**PRKCA-binding protein (PICK1), Sus scrofa**

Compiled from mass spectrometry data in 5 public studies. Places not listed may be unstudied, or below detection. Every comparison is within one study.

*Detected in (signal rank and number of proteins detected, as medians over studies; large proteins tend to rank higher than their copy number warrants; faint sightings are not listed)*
- stomach pylorus: no. 1800 of 3000 (1 study)
- cerebral cortex: no. 2400 of 4600 (1 study)
- cecum: no. 2100 of 3500 (1 study)
- pancreas: no. 3000 of 6500 (2 studies, 2500 to 3400)
- proximal colon: no. 2200 of 3500 (1 study)
- pituitary gland: no. 3500 of 6400 (1 study)
- caudate nucleus: no. 3100 of 5100 (1 study)